# Mus musculus Kinesin-like protein KIF19 (Kif19) [Q99PT9]

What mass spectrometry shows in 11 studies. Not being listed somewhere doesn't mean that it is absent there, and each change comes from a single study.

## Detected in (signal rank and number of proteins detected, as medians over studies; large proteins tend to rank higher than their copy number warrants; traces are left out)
* spleen  #2500 of 8100 (3 studies, 2000 to 5700)
* cytotoxic T cells  #2800 of 6800 (2 studies, 2700 to 2900)
* skeletal muscle  #3000 of 6500 (3 studies, 1400 to 4300)
* sciatic nerve  #4200 of 7000 (3 studies, 4100 to 4800)

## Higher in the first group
* epididymal visceral white adipose tissue of mice | 8 weeks high-fat diet vs 8 weeks regular chow | 3.6-fold (n=5)
* epididymal visceral white adipose tissue of mice | 4 weeks high-fat diet then 4 weeks chow vs 8 weeks regular chow | 2.6-fold (n=5)
* sorted male germ cells from mouse testis | early diplotene vs late pachytene spermatocytes | 13-fold (n=3)

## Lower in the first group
* brain of C57BL/6J mice | 4 weeks vs 1 week of age | 1.8-fold (n=9)
* sorted male germ cells from mouse testis | round spermatids vs late diplotene spermatocytes | 9.5-fold (n=3)
* sciatic nerve of C57BL/6J mice | 14-week-old vs 4-week-old females | 1.5-fold (n=3)